Phospholipids in human A549 cells after NRF2 knockdown with wild-type NRF2 rescue

A549 lung cancer cells depend on the transcription factor NRF2. Here the cells carry a doxycycline-inducible shRNA against endogenous NRF2 together with a wild-type NRF2 rescue construct. Cells given 2.5 ng/ml doxycycline for 48 hours were compared with untreated cells, measuring phosphatidylcholine and phosphatidylethanolamine species by targeted flow-injection tandem mass spectrometry.

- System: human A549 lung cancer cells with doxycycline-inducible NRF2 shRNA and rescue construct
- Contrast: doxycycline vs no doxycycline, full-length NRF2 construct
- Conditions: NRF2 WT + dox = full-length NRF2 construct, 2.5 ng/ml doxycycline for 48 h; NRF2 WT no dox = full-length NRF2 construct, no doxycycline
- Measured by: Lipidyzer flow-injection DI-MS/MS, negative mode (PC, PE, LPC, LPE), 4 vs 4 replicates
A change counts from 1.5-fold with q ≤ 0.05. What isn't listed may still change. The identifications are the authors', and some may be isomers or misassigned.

Of 334 compounds compared, 21 were higher and 5 lower in “NRF2 WT + dox” than in “NRF2 WT no dox”.

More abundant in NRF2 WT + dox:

| name | fold |
| --- | --- |
| PC 18:0_22:1 | 2.4-fold |
| PE P-18:0_18:2 | 1.9-fold |
| PE 18:1_18:4 | 1.9-fold |
| PC 16:0_22:1 | 1.8-fold |
| PE P-18:0_18:4 | 1.8-fold |
| PE 16:0_22:1 | 1.8-fold |
| PE P-18:0_18:3 | 1.8-fold |
| PE 17:0_22:1 | 1.8-fold |
| PE 18:2_22:1 | 1.7-fold |
| LPE 18:2 | 1.7-fold |
| PE P-18:0_18:1 | 1.7-fold |
| PC 18:2_22:2 | 1.6-fold |
| PE P-18:2_18:2 | 1.6-fold |
| PC 18:0_22:2 | 1.6-fold |
| PC 18:0_18:1 | 1.6-fold |
| PC 18:1_22:1 | 1.5-fold |
| PE 18:1_22:1 | 1.5-fold |
| PE P-18:0_18:0 | 1.5-fold |
| PC 18:2_22:1 | 1.5-fold |
| PE 18:0_18:4 | 1.5-fold |
| PE P-16:0_18:2 | 1.5-fold |

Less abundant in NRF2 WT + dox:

| name | fold |
| --- | --- |
| PE O-16:0_22:5 | 1.8-fold |
| PE O-16:0_22:2 | 1.8-fold |
| PE O-16:0_22:6 | 1.7-fold |
| PE O-16:0_22:4 | 1.6-fold |
| PE O-16:0_20:1 | 1.6-fold |

Several species carrying a 22:1 chain and several ethanolamine plasmalogens with an 18:0 alkenyl chain rise, while ether-linked PE O-16:0 species with 20- or 22-carbon partner chains fall. Because endogenous NRF2 is silenced in cells that also express the wild-type rescue, this comparison reflects NRF2 replacement rather than loss, and many affected species are minor ones.